== UL69 mRNA export factor ICP27 homolog, Human cytomegalovirus ==

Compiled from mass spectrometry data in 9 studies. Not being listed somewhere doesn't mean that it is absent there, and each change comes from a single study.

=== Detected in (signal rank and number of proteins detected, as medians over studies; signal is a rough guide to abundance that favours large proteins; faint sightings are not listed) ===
  HFFF2 cells (Homo sapiens with Human betaherpesvirus 5)	#430 of 6800 (1 study)
  fibroblasts (Homo sapiens with human cytomegalovirus)	#480 of 6600 (1 study)
  HFFF-TERT fibroblasts (Homo sapiens with Human betaherpesvirus 5)	#730 of 7000 (2 studies, 390 to 1100)
  fibroblasts (Homo sapiens with Human betaherpesvirus 5)	#1700 of 6900 (1 study)
  HFFF-TERT fibroblasts (Homo sapiens with human cytomegalovirus)	#2900 of 5800 (1 study)

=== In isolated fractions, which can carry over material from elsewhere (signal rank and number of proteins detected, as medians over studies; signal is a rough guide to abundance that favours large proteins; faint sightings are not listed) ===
  fibroblasts, virions (human cytomegalovirus with Homo sapiens)	#39 of 400 (1 study)
  virions (Human betaherpesvirus 5 with Homo sapiens)	#290 of 2300 (2 studies, 91 to 490)

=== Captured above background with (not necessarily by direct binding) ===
  RNA4.9 sense probe vs antisense probe [lncRNA RAP-MS pull-downs from human foreskin fibroblasts lytically infected with HCMV Toledo]: 7.3-fold (n=2)